Title: MSMEG_3247 Branched-chain amino acid ABC transporter substrate-binding protein, Mycolicibacterium smegmatis

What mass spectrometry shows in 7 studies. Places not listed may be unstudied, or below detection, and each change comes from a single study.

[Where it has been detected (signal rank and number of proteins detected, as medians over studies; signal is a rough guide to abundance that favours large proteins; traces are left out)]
* cultured cells  rank 210 of 2800 (7 studies, 21 to 610)

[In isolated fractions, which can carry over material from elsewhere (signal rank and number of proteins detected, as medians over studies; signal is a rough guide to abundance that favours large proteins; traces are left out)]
* cultured cells, ribosomes  rank 88 of 3100 (1 study)

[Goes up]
* zinc-limited vs zinc-replete medium, in Mycolicibacterium smegmatis mc2155 wild-type cultures: 6.3-fold (n=3)